== nikA – Nickel-binding periplasmic protein, Escherichia coli ==

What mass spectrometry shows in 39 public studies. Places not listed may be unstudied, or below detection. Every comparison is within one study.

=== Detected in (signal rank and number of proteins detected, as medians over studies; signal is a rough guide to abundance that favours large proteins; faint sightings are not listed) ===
- cultured cells (Escherichia coli with Eggerthella lenta)	rank 270 of 1300 (1 study)
- cultured cells	rank 730 of 1900 (32 studies, middle half 580 to 1000)
- cultured cells (Escherichia coli with Escherichia phage hildybeyeler)	rank 1400 of 2400 (1 study)
- biofilm	rank 1400 of 2400 (1 study)
- cultured cells (Escherichia coli with Escherichia virus T7)	rank 1900 of 2700 (1 study)

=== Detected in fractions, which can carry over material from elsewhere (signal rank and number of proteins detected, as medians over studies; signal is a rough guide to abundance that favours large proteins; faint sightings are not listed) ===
- cultured cells, cell surface	rank 180 of 700 (1 study)
- cultured cells, extracellular vesicles	rank 170 of 580 (1 study)

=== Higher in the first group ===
- early stationary phase vs exponential phase [Escherichia coli K-12 DH5α cells grown in M9LB medium]: 2.3-fold (n=3)
- hfq deletion vs wild type [Escherichia coli K-12 MG1655 cells grown in Gutnick minimal medium and nitrogen-starved for 24 h]: 3.6-fold (n=3)
- tusA deletion vs wild type [Escherichia coli BW25113 cells grown anaerobically in LB with nitrate]: 1.7-fold (n=3)
- 0.95 mM glyphosate from start (chronic) vs vehicle control [Escherichia coli K-12 MG1655 cultures in minimal medium]: 1.6-fold (n=3)
- 0.95 mM glyphosate added at 4 h (acute) vs vehicle control [Escherichia coli K-12 MG1655 cultures in minimal medium]: 1.9-fold (n=3)
- tolC ybjP double deletion vs wild type, exponential phase [Escherichia coli BW25113 cells grown in Mueller Hinton broth, exponential phase]: 2-fold (n=3)

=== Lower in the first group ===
- CP4-57 prophage deletion vs wild type, mid-log in LB [Escherichia coli BW25113 cultures]: 1.5-fold (n=3)
- CP4-57 prophage deletion vs wild type, both with pMW118 vector [Escherichia coli BW25113 cultures carrying the pMW118 vector]: quantified only in wild type (n=3)
- ssrA deletion vs wild type, both with pMW118 vector [Escherichia coli BW25113 cultures carrying the pMW118 vector]: 1.7-fold (n=3)
- aerobic vs anaerobic growth, wild type [uropathogenic Escherichia coli CFT073 cells grown in MOPS glucose minimal medium]: 43-fold (n=3)
- fur deletion vs wild type, aerobic growth [Escherichia coli K-12 MG1655 cells grown in MOPS glucose minimal medium]: 3.2-fold (n=3)
- aerobic vs anaerobic growth, wild type [Escherichia coli K-12 MG1655 cells grown in MOPS glucose minimal medium]: 94-fold (n=3)
- 90 min outgrowth vs stationary phase (0 min) [Escherichia coli K-12 cells growing in LB]: 2.8-fold (n=2)
- lon E240K suppressor vs rnpA49 parent, both at 30 C [Escherichia coli K-12 MG1655 cultures]: 2-fold (n=2)
- lon E240K suppressor vs rnpA49 parent, both at 40 C [Escherichia coli K-12 MG1655 cultures]: 2.1-fold (n=2)
- 5x rnpA49 amplification vs rnpA49 parent, both at 30 C [Escherichia coli K-12 MG1655 cultures]: 1.7-fold (n=2)
- 5x rnpA49 amplification vs rnpA49 parent, both at 40 C [Escherichia coli K-12 MG1655 cultures]: 2.2-fold (n=2)
- 2,2'-dipyridyl (iron chelation) vs no chelator, in tusA deletion [Escherichia coli BW25113 cells grown anaerobically in LB with nitrate]: 1.7-fold (n=3)